PPP2CA Serine/threonine-protein phosphatase, Cavia porcellus

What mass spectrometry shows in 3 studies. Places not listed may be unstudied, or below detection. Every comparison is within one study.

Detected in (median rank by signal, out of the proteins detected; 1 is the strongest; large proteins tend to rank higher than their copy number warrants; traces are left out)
• retina; rank 560 of 6600 (1 study)
• choroid; rank 860 of 6700 (1 study)
• sclera; rank 1100 of 6100 (1 study)
• cochlea; rank 520 of 1300 (1 study)

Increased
• aortic constriction plus isoproterenol heart failure vs sham control [left ventricle free wall of guinea pig hearts]: 1.5× (n=4)